Title: Hsf Heat shock factor protein in Drosophila melanogaster

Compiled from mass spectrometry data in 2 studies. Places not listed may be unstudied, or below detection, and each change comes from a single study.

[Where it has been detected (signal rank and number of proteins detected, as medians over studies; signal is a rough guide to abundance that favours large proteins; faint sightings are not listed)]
- S2R+ cells; #1800 of 4200 (1 study)
- prepupa; #4700 of 6900 (1 study)

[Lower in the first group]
- Fl(2)d knockdown vs lacZ control knockdown [Drosophila S2R+ cells]: 1.6x (n=4)
- Virilizer knockdown vs lacZ control knockdown [Drosophila S2R+ cells]: 1.8x (n=4)